**Proteins of laser-microdissected human glomeruli from kidney biopsies in idiopathic nephrotic syndrome (1 to 217 of 434)**

Glomeruli, the kidney's filtering units, were laser-cut from formalin-fixed, paraffin-embedded diagnostic biopsies of children and adults with idiopathic nephrotic syndrome, excluding Bowman's capsule. The biopsies showed either minimal change disease or focal segmental glomerulosclerosis, two injury patterns that may lie on one disease spectrum, and both are combined here. Nephrotic syndrome involves heavy protein leakage into urine because the glomerular filter, made of podocytes, endothelium and basement membrane, is damaged.

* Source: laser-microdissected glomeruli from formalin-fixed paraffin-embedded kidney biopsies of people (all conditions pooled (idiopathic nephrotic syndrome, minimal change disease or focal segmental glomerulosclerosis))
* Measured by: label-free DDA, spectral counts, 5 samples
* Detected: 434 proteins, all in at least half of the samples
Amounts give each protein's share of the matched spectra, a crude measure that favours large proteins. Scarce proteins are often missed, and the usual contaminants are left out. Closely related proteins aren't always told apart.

| symbol | protein id | protein name | amount (%) | found in |
| --- | --- | --- | --- | --- |
| ACTN4 | O43707 | Alpha-actinin-4 | 2.7 | 5/5 |
| LAMA5 | O15230 | Laminin subunit alpha-5 | 2.7 | 5/5 |
| VIM | P08670 | Vimentin | 2.5 | 5/5 |
| MYH9 | P35579 | Myosin-9 | 2.3 | 5/5 |
| ACTB | P60709 | Actin, cytoplasmic 1 | 2.2 | 5/5 |
| ALB | P02768 | Albumin | 2 | 5/5 |
| LAMB2 | P55268 | Laminin subunit beta-2 | 1.9 | 5/5 |
| HBB | P68871 | Hemoglobin subunit beta | 1.9 | 5/5 |
| HSPG2 | P98160 | Basement membrane-specific heparan sulfate proteoglycan core protein | 1.8 | 5/5 |
| HBA1 | P69905 | Hemoglobin subunit alpha | 1.7 | 5/5 |
| AGRN | O00468 | Agrin | 1.7 | 5/5 |
| FN1 | P02751 | Fibronectin | 1.4 | 5/5 |
| COL6A3 | P12111 | Collagen alpha-3(VI) chain | 1.4 | 5/5 |
| PLEC | Q15149 | Plectin | 1.2 | 5/5 |
| NID1 | P14543 | Nidogen-1 | 1.1 | 5/5 |
| ANXA2 | P07355 | Annexin A2 | 1.1 | 5/5 |
| LAMC1 | P11047 | Laminin subunit gamma-1 | 1.1 | 5/5 |
| LMNA | P02545 | Prelamin-A/C | 1.1 | 5/5 |
| NES | P48681 | Nestin | 1 | 5/5 |
| VCL | P18206 | Vinculin | 0.95 | 5/5 |
| TUBA1B | P68363 | Tubulin alpha-1B chain | 0.92 | 5/5 |
| TUBB4B | P68371 | Tubulin beta-4B chain | 0.89 | 5/5 |
| GAPDH | P04406 | Glyceraldehyde-3-phosphate dehydrogenase | 0.74 | 5/5 |
| H4C1 | P62805 | Histone H4 | 0.71 | 5/5 |
| FLNA | P21333 | Filamin-A | 0.71 | 5/5 |
| C3 | P01024 | Complement C3 | 0.64 | 5/5 |
| CLTC | Q00610 | Clathrin heavy chain 1 | 0.62 | 5/5 |
| PDLIM2 | Q96JY6 | PDZ and LIM domain protein 2 | 0.61 | 5/5 |
| TLN1 | Q9Y490 | Talin-1 | 0.6 | 5/5 |
| CTSD | P07339 | Cathepsin D | 0.6 | 5/5 |
| CAT | P04040 | Catalase | 0.6 | 5/5 |
| AZGP1 | P25311 | Zinc-alpha-2-glycoprotein | 0.59 | 5/5 |
| FGB | P02675 | Fibrinogen beta chain | 0.56 | 5/5 |
| AHNAK | Q09666 | Neuroblast differentiation-associated protein AHNAK | 0.56 | 5/5 |
| H2AC4 | P04908 | Histone H2A type 1-B/E | 0.54 | 5/5 |
| HSPB1 | P04792 | Heat shock protein beta-1 | 0.53 | 5/5 |
| PRDX1 | Q06830 | Peroxiredoxin-1 | 0.51 | 5/5 |
| S100A9 | P06702 | Protein S100-A9 | 0.51 | 4/5 |
| A2M | P01023 | Alpha-2-macroglobulin | 0.49 | 5/5 |
| COL6A2 | P12110 | Collagen alpha-2(VI) chain | 0.47 | 5/5 |
| HSPA8 | P11142 | Heat shock cognate 71 kDa protein | 0.46 | 5/5 |
| RPS27A | P62979 | Ubiquitin-ribosomal protein eS31 fusion protein | 0.42 | 5/5 |
| HNRNPA2B1 | P22626 | Heterogeneous nuclear ribonucleoproteins A2/B1 | 0.42 | 5/5 |
| H2BC5 | P58876 | Histone H2B type 1-D | 0.41 | 5/5 |
| ATP5F1A | P25705 | ATP synthase F(1) complex subunit alpha, mitochondrial | 0.4 | 5/5 |
| SPTBN1 | Q01082 | Spectrin beta chain, non-erythrocytic 1 | 0.39 | 5/5 |
| IGHA1 | P01876 | Immunoglobulin heavy constant alpha 1 | 0.39 | 5/5 |
| HSPA1A | P0DMV8 | Heat shock 70 kDa protein 1A | 0.38 | 5/5 |
| H3-3A | P84243 | Histone H3.3 | 0.38 | 5/5 |
| EEF1A1 | P68104 | Elongation factor 1-alpha 1 | 0.38 | 5/5 |
| HP | P00738 | Haptoglobin | 0.38 | 5/5 |
| COL18A1 | P39060 | Collagen alpha-1(XVIII) chain | 0.38 | 5/5 |
| ATP5F1B | P06576 | ATP synthase F(1) complex subunit beta, mitochondrial | 0.37 | 5/5 |
| GSDMA | Q96QA5 | Gasdermin-A | 0.37 | 5/5 |
| P0DOX5 | P0DOX5 | Immunoglobulin gamma-1 heavy chain | 0.37 | 5/5 |
| EZR | P15311 | Ezrin | 0.37 | 5/5 |
| HSPA5 | P11021 | Endoplasmic reticulum chaperone BiP | 0.35 | 5/5 |
| GSN | P06396 | Gelsolin | 0.34 | 5/5 |
| HNRNPK | P61978 | Heterogeneous nuclear ribonucleoprotein K | 0.34 | 5/5 |
| FGG | P02679 | Fibrinogen gamma chain | 0.34 | 5/5 |
| S100A8 | P05109 | Protein S100-A8 | 0.33 | 5/5 |
| COL6A1 | P12109 | Collagen alpha-1(VI) chain | 0.33 | 5/5 |
| GGCT | O75223 | Gamma-glutamylcyclotransferase | 0.32 | 5/5 |
| POF1B | Q8WVV4 | Protein POF1B | 0.32 | 5/5 |
| C4A | P0C0L4 | Complement C4-A | 0.32 | 5/5 |
| MYL6 | P60660 | Myosin light polypeptide 6 | 0.32 | 5/5 |
| PRDX6 | P30041 | Peroxiredoxin-6 | 0.32 | 5/5 |
| HSP90AA1 | P07900 | Heat shock protein HSP 90-alpha | 0.32 | 5/5 |
| PPIA | P62937 | Peptidyl-prolyl cis-trans isomerase A | 0.32 | 5/5 |
| COL4A2 | P08572 | Collagen alpha-2(IV) chain | 0.3 | 5/5 |
| LTF | P02788 | Lactotransferrin | 0.29 | 4/5 |
| ANXA5 | P08758 | Annexin A5 | 0.29 | 5/5 |
| H1-4 | P10412 | Histone H1.4 | 0.29 | 5/5 |
| BCAM | P50895 | Basal cell adhesion molecule | 0.29 | 5/5 |
| TPM4 | P67936 | Tropomyosin alpha-4 chain | 0.28 | 5/5 |
| ALDOA | P04075 | Fructose-bisphosphate aldolase A | 0.28 | 5/5 |
| TF | P02787 | Serotransferrin | 0.27 | 5/5 |
| MME | P08473 | Neprilysin | 0.26 | 5/5 |
| FBN1 | P35555 | Fibrillin-1 | 0.26 | 5/5 |
| APOA1 | P02647 | Apolipoprotein A-I | 0.26 | 5/5 |
| MYL12A | P19105 | Myosin regulatory light chain 12A | 0.26 | 5/5 |
| LGALS1 | P09382 | Galectin-1 | 0.25 | 5/5 |
| ANXA6 | P08133 | Annexin A6 | 0.25 | 5/5 |
| COL4A1 | P02462 | Collagen alpha-1(IV) chain | 0.25 | 5/5 |
| TPI1 | P60174 | Triosephosphate isomerase | 0.25 | 5/5 |
| EEF2 | P13639 | Elongation factor 2 | 0.25 | 5/5 |
| YWHAE | P62258 | 14-3-3 protein epsilon | 0.25 | 5/5 |
| FABP5 | Q01469 | Fatty acid-binding protein 5 | 0.24 | 5/5 |
| CAPN1 | P07384 | Calpain-1 catalytic subunit | 0.24 | 4/5 |
| PRDX2 | P32119 | Peroxiredoxin-2 | 0.23 | 5/5 |
| TPPP3 | Q9BW30 | Tubulin polymerization-promoting protein family member 3 | 0.23 | 5/5 |
| FGA | P02671 | Fibrinogen alpha chain | 0.23 | 5/5 |
| SPTAN1 | Q13813 | Spectrin alpha chain, non-erythrocytic 1 | 0.22 | 5/5 |
| BLMH | Q13867 | Bleomycin hydrolase | 0.22 | 5/5 |
| MSN | P26038 | Moesin | 0.22 | 5/5 |
| TJP1 | Q07157 | Tight junction protein 1 | 0.22 | 5/5 |
| PODXL | O00592 | Podocalyxin | 0.22 | 5/5 |
| ENO1 | P06733 | Alpha-enolase | 0.22 | 5/5 |
| GGH | Q92820 | Gamma-glutamyl hydrolase | 0.21 | 4/5 |
| PKM | P14618 | Pyruvate kinase PKM | 0.21 | 5/5 |
| GSTP1 | P09211 | Glutathione S-transferase P | 0.21 | 4/5 |
| CALM1 | P0DP23 | Calmodulin-1 | 0.21 | 5/5 |
| P0DOX7 | P0DOX7 | Immunoglobulin kappa light chain | 0.21 | 5/5 |
| MYO1C | O00159 | Unconventional myosin-Ic | 0.21 | 5/5 |
| CA1 | P00915 | Carbonic anhydrase 1 | 0.2 | 4/5 |
| ACTA2 | P62736 | Actin, aortic smooth muscle | 0.2 | 5/5 |
| TAGLN2 | P37802 | Transgelin-2 | 0.2 | 5/5 |
| RPL8 | P62917 | Large ribosomal subunit protein uL2 | 0.2 | 5/5 |
| RACK1 | P63244 | Small ribosomal subunit protein RACK1 | 0.2 | 5/5 |
| LDHA | P00338 | L-lactate dehydrogenase A chain | 0.2 | 5/5 |
| ANXA1 | P04083 | Annexin A1 | 0.19 | 5/5 |
| HAL | P42357 | Histidine ammonia-lyase | 0.19 | 4/5 |
| LYZ | P61626 | Lysozyme C | 0.19 | 5/5 |
| EHD3 | Q9NZN3 | EH domain-containing protein 3 | 0.19 | 5/5 |
| HSP90B1 | P14625 | Endoplasmin | 0.19 | 5/5 |
| EHD1 | Q9H4M9 | EH domain-containing protein 1 | 0.19 | 5/5 |
| APOE | P02649 | Apolipoprotein E | 0.19 | 5/5 |
| PGK1 | P00558 | Phosphoglycerate kinase 1 | 0.18 | 4/5 |
| NHERF2 | Q15599 | Na(+)/H(+) exchange regulatory cofactor NHE-RF2 | 0.18 | 5/5 |
| HBD | P02042 | Hemoglobin subunit delta | 0.18 | 5/5 |
| IQGAP2 | Q13576 | Ras GTPase-activating-like protein IQGAP2 | 0.18 | 5/5 |
| RPS3 | P23396 | Small ribosomal subunit protein uS3 | 0.18 | 5/5 |
| MAL2 | Q969L2 | Protein MAL2 | 0.17 | 4/5 |
| COL4A4 | P53420 | Collagen alpha-4(IV) chain | 0.17 | 5/5 |
| ITGA3 | P26006 | Integrin alpha-3 | 0.17 | 5/5 |
| EIF4A1 | P60842 | Eukaryotic initiation factor 4A-I | 0.17 | 5/5 |
| ASAH1 | Q13510 | Acid ceramidase | 0.17 | 5/5 |
| HNRNPM | P52272 | Heterogeneous nuclear ribonucleoprotein M | 0.16 | 5/5 |
| PSMA3 | P25788 | Proteasome subunit alpha type-3 | 0.16 | 5/5 |
| TINAGL1 | Q9GZM7 | Tubulointerstitial nephritis antigen-like | 0.16 | 5/5 |
| SDR9C7 | Q8NEX9 | Short-chain dehydrogenase/reductase family 9C member 7 | 0.16 | 4/5 |
| YWHAZ | P63104 | 14-3-3 protein zeta/delta | 0.16 | 5/5 |
| S100A14 | Q9HCY8 | Protein S100-A14 | 0.16 | 4/5 |
| PEBP1 | P30086 | Phosphatidylethanolamine-binding protein 1 | 0.16 | 5/5 |
| S100A6 | P06703 | Protein S100-A6 | 0.15 | 5/5 |
| DPYSL2 | Q16555 | Dihydropyrimidinase-related protein 2 | 0.15 | 5/5 |
| SERPINA12 | Q8IW75 | Serpin A12 | 0.15 | 5/5 |
| RPL15 | P61313 | Large ribosomal subunit protein eL15 | 0.14 | 5/5 |
| ARPC4 | P59998 | Actin-related protein 2/3 complex subunit 4 | 0.14 | 5/5 |
| TUBB | P07437 | Tubulin beta chain | 0.14 | 5/5 |
| PSMA1 | P25786 | Proteasome subunit alpha type-1 | 0.14 | 4/5 |
| LGALS7 | P47929 | Galectin-7 | 0.14 | 5/5 |
| RPS4X | P62701 | Small ribosomal subunit protein eS4, X isoform | 0.14 | 5/5 |
| PSMB5 | P28074 | Proteasome subunit beta type-5 | 0.14 | 4/5 |
| ITGB1 | P05556 | Integrin beta-1 | 0.14 | 5/5 |
| LAMP1 | P11279 | Lysosome-associated membrane glycoprotein 1 | 0.14 | 5/5 |
| PSMA6 | P60900 | Proteasome subunit alpha type-6 | 0.14 | 5/5 |
| PARK7 | Q99497 | Parkinson disease protein 7 | 0.14 | 5/5 |
| CAPZB | P47756 | F-actin-capping protein subunit beta | 0.14 | 5/5 |
| RPL6 | Q02878 | Large ribosomal subunit protein eL6 | 0.13 | 5/5 |
| HLA-C | P10321 | HLA class I histocompatibility antigen, C alpha chain | 0.13 | 4/5 |
| TXN | P10599 | Thioredoxin | 0.13 | 5/5 |
| YWHAB | P31946 | 14-3-3 protein beta/alpha | 0.13 | 5/5 |
| CFL1 | P23528 | Cofilin-1 | 0.12 | 5/5 |
| PSMB1 | P20618 | Proteasome subunit beta type-1 | 0.12 | 5/5 |
| RPL13 | P26373 | Large ribosomal subunit protein eL13 | 0.12 | 5/5 |
| GDI2 | P50395 | Rab GDP dissociation inhibitor beta | 0.12 | 5/5 |
| GNB1 | P62873 | Guanine nucleotide-binding protein G(I)/G(S)/G(T) subunit beta-1 | 0.12 | 5/5 |
| COL4A3 | Q01955 | Collagen alpha-3(IV) chain | 0.12 | 5/5 |
| CSRP1 | P21291 | Cysteine and glycine-rich protein 1 | 0.12 | 5/5 |
| NHERF1 | O14745 | Na(+)/H(+) exchange regulatory cofactor NHE-RF1 | 0.12 | 4/5 |
| CAPN2 | P17655 | Calpain-2 catalytic subunit | 0.12 | 5/5 |
| ALDH9A1 | P49189 | 4-trimethylaminobutyraldehyde dehydrogenase | 0.12 | 5/5 |
| NCCRP1 | Q6ZVX7 | F-box only protein 50 | 0.12 | 4/5 |
| VTN | P04004 | Vitronectin | 0.12 | 4/5 |
| VDAC2 | P45880 | Non-selective voltage-gated ion channel VDAC2 | 0.11 | 5/5 |
| DEFA3 | P59666 | Neutrophil defensin 3 | 0.11 | 5/5 |
| JCHAIN | P01591 | Immunoglobulin J chain | 0.11 | 5/5 |
| RPL18 | Q07020 | Large ribosomal subunit protein eL18 | 0.11 | 4/5 |
| HNRNPU | Q00839 | Heterogeneous nuclear ribonucleoprotein U | 0.11 | 5/5 |
| PSMA5 | P28066 | Proteasome subunit alpha type-5 | 0.11 | 4/5 |
| RPL7 | P18124 | Large ribosomal subunit protein uL30 | 0.11 | 5/5 |
| NPNT | Q6UXI9 | Nephronectin | 0.11 | 4/5 |
| ARPC2 | O15144 | Actin-related protein 2/3 complex subunit 2 | 0.11 | 5/5 |
| PSMA7 | O14818 | Proteasome subunit alpha type-7 | 0.1 | 4/5 |
| RPS8 | P62241 | Small ribosomal subunit protein eS8 | 0.1 | 5/5 |
| CA2 | P00918 | Carbonic anhydrase 2 | 0.1 | 5/5 |
| HLA-A | P04439 | HLA class I histocompatibility antigen, A alpha chain | 0.1 | 5/5 |
| RPL26L1 | Q9UNX3 | Ribosomal protein uL24-like | 0.1 | 5/5 |
| RPS11 | P62280 | Small ribosomal subunit protein uS17 | 0.1 | 5/5 |
| RPL7A | P62424 | Large ribosomal subunit protein eL8 | 0.1 | 5/5 |
| SYNPO | Q8N3V7 | Synaptopodin | 0.1 | 5/5 |
| RPS6 | P62753 | Small ribosomal subunit protein eS6 | 0.1 | 5/5 |
| ILK | Q13418 | Scaffold protein ILK | 0.1 | 5/5 |
| MIF | P14174 | Macrophage migration inhibitory factor | 0.1 | 5/5 |
| RPS9 | P46781 | Small ribosomal subunit protein uS4 | 0.1 | 4/5 |
| GM2A | P17900 | Ganglioside GM2 activator | 0.099 | 4/5 |
| SERPINB7 | O75635 | Serpin B7 | 0.099 | 4/5 |
| VCP | P55072 | Transitional endoplasmic reticulum ATPase | 0.099 | 4/5 |
| ARF6 | P62330 | ADP-ribosylation factor 6 | 0.098 | 4/5 |
| RPL13A | P40429 | Large ribosomal subunit protein uL13 | 0.097 | 5/5 |
| RPS2 | P15880 | Small ribosomal subunit protein uS5 | 0.097 | 5/5 |
| RPSA | P08865 | Small ribosomal subunit protein uS2 | 0.097 | 4/5 |
| ECM1 | Q16610 | Extracellular matrix protein 1 | 0.096 | 4/5 |
| AHCY | P23526 | Adenosylhomocysteinase | 0.096 | 4/5 |
| PSMB3 | P49720 | Proteasome subunit beta type-3 | 0.096 | 4/5 |
| HNRNPC | P07910 | Heterogeneous nuclear ribonucleoproteins C1/C2 | 0.096 | 4/5 |
| IGHM | P01871 | Immunoglobulin heavy constant mu | 0.095 | 5/5 |
| ZG16B | Q96DA0 | Pancreatic adenocarcinoma up-regulated factor | 0.093 | 4/5 |
| CTSC | P53634 | Dipeptidyl peptidase 1 | 0.093 | 4/5 |
| PSMA4 | P25789 | Proteasome subunit alpha type-4 | 0.093 | 5/5 |
| LMNB2 | Q03252 | Lamin-B2 | 0.093 | 4/5 |
| SFPQ | P23246 | Splicing factor, proline- and glutamine-rich | 0.092 | 5/5 |
| DDX3X | O00571 | ATP-dependent RNA helicase DDX3X | 0.089 | 4/5 |
| TKT | P29401 | Transketolase | 0.089 | 4/5 |
| RAP1B | P61224 | Ras-related protein Rap-1b | 0.089 | 5/5 |
| SRSF3 | P84103 | Serine/arginine-rich splicing factor 3 | 0.089 | 5/5 |
| ARF4 | P18085 | ADP-ribosylation factor 4 | 0.089 | 5/5 |
| HLA-B | P01889 | HLA class I histocompatibility antigen, B alpha chain | 0.089 | 5/5 |
| RPL34 | P49207 | Large ribosomal subunit protein eL34 | 0.088 | 5/5 |
| RPL22 | P35268 | Large ribosomal subunit protein eL22 | 0.088 | 5/5 |
| C9 | P02748 | Complement component C9 | 0.088 | 4/5 |
| FBLN1 | P23142 | Fibulin-1 | 0.087 | 5/5 |
| SERPINA1 | P01009 | Alpha-1-antitrypsin | 0.087 | 5/5 |
| HNRNPA3 | P51991 | Heterogeneous nuclear ribonucleoprotein A3 | 0.085 | 4/5 |
| CTSB | P07858 | Cathepsin B | 0.085 | 4/5 |
| H1-0 | P07305 | Histone H1.0 | 0.083 | 4/5 |

The glomerular basement membrane is well represented, with laminin alpha-5, beta-2 and gamma-1, agrin, perlecan and nidogen-1 among the most abundant proteins, together with the podocyte cytoskeletal protein alpha-actinin-4 and nestin. Hemoglobin, albumin, fibrinogen and complement C3 reflect blood and plasma held in the glomerular capillaries. Spectral counting tends to favour very large proteins such as plectin and AHNAK.